LPC 24:1

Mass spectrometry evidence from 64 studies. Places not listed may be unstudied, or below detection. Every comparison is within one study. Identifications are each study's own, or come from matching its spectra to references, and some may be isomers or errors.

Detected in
- blood plasma (Homo sapiens)  9 studies
- liver (Mus musculus)  8 studies
- blood plasma (Mus musculus)  5 studies
- blood serum (Homo sapiens)  4 studies
- brain (Mus musculus)  3 studies
- sciatic nerve (Mus musculus)  3 studies
- cerebral cortex (Mus musculus)  3 studies
- blood serum (Mus musculus)  3 studies
- ear skin (Mus musculus)  2 studies
- feces (Mus musculus)  2 studies
- kidney (Mus musculus)  2 studies
- skeletal muscle (Mus musculus)  2 studies
- basal ganglia (Mus musculus)  2 studies
- cerebellum (Mus musculus)  2 studies
- hippocampus (Mus musculus)  2 studies
- hypothalamus (Mus musculus)  2 studies
- medulla (Mus musculus)  2 studies
- midbrain (Mus musculus)  2 studies
- pons (Mus musculus)  2 studies
- thalamus (Mus musculus)  2 studies
- blood plasma (Rattus norvegicus)  2 studies
- skeletal muscle (Danio rerio)  1 study
- Huh7 cells (Homo sapiens)  1 study
- GSC 8-11 cells (Homo sapiens)  1 study
- pancreatic cyst fluid (Homo sapiens)  1 study
- dedifferentiated liposarcoma cells (Homo sapiens)  1 study
- esophagus (Homo sapiens)  1 study
- prostate (Homo sapiens)  1 study
- 22Rv1 cells (Homo sapiens)  1 study
- superior frontal white matter (Homo sapiens)  1 study
- superior parietal white matter (Homo sapiens)  1 study
- aortic valve (Homo sapiens)  1 study
- MCF-7 cells (Homo sapiens)  1 study
- MIA PaCa-2 cells (Homo sapiens)  1 study
- iPSC-derived microglia (Homo sapiens)  1 study
- HEK293 cells (Homo sapiens)  1 study
- RCC4 cells (Homo sapiens)  1 study
- small intestine (Mus musculus)  1 study
- dorsal root ganglion (Mus musculus)  1 study
- macrophages (Mus musculus)  1 study
- epididymal adipose tissue (Mus musculus)  1 study
- olfactory bulb (Mus musculus)  1 study
- cecal contents (Mus musculus)  1 study
- cecal contents (Mus musculus with Eggerthella lenta)  1 study
- large intestine contents (Mus musculus)  1 study
- large intestine contents (Mus musculus with Eggerthella lenta)  1 study
- small intestine contents (Mus musculus)  1 study
- small intestine contents (Mus musculus with Eggerthella lenta)  1 study
- heart (Mus musculus)  1 study
- lung (Mus musculus)  1 study
- bone marrow-derived macrophages (Mus musculus)  1 study
- cortex (Mus musculus)  1 study
- white adipose tissue (Myotis lucifugus)  1 study
- supraspinatus muscle (Rattus norvegicus)  1 study
- distal colon (Rattus norvegicus)  1 study
- blood serum (Rattus norvegicus)  1 study
- hippocampus (Rattus norvegicus)  1 study
- kidney (Rattus norvegicus)  1 study
- lung (Rattus norvegicus)  1 study
- cultured cells (Trypanosoma brucei brucei)  1 study

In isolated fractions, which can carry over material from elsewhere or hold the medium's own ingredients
- skeletal muscle, mitochondria (Mus musculus)  1 study

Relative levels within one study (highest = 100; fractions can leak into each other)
- Mus musculus: medulla 100, pons 92, cerebellum 76, thalamus 67, down to cerebral cortex 14

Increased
- tricuspid aortic valve tissue from female patients with fibro-calcific aortic valve disease | fibrotic vs mildly diseased section | 4.5x (n=6)
- tricuspid aortic valve tissue from female patients with fibro-calcific aortic valve disease | calcific vs mildly diseased section | 6.7x (n=6)
- tricuspid aortic valve tissue from male patients with fibro-calcific aortic valve disease | calcific vs mildly diseased section | 2.4x (n=8)
- bicuspid aortic valve tissue from male patients with fibro-calcific aortic valve disease | calcific vs mildly diseased section | 3.2x (n=4)
- plasma of obese postmenopausal breast cancer survivors on the Ornish diet weight-loss program | 6 months vs baseline on the Ornish diet | 1.5x (n=10)
- distal colon of rats | tumor vs no tumor, without fish oil | 2.3x (n=3)
- ear skin of mice at 10 weeks of age | Spade vs wild type at 10 weeks | 2.6x (n=3)
- ear skin of mice at 8 weeks of age | Spade vs wild type at 8 weeks | 1.5x (n=4)
- liver of male C57BL/6J mice | aged (112 weeks) vs young (8 weeks) | 1.5x (n=5)
- liver of Ldlr-/- mice | myriocin vs no myriocin, both on trans-fatty-acid high-fat diet | 1.8x (n=10)

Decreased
- blood plasma of mice | db/db diabetic vs db/m control | 2.8x (n=5)
- blood plasma of B16F10 melanoma-bearing C57BL/6 mice | SCD inhibitor CAY10566 vs vehicle, both on low oleic acid diet | 3x (n=6)
- bone marrow-derived macrophages from mice | LPS plus IFNγ vs untreated | 1.9x (n=4)
- cultured bloodstream-form Trypanosoma brucei brucei strain 427 cells | MMV688279 (0.5 µM, 5 h) vs DMSO | 1.6x (n=4)
- liver of Ldlr-/- mice | trans-fatty-acid vs cis-fatty-acid high-fat diet | 1.8x (n=10)
- postmortem superior frontal white matter of human brain | FTD with GRN mutation vs controls | 2.5x (n=6)

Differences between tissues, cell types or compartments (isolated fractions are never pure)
- brain regions of 92-week-old wild-type C57BL/6N mice | cerebellum vs cerebral cortex | 4.2x higher (n=16)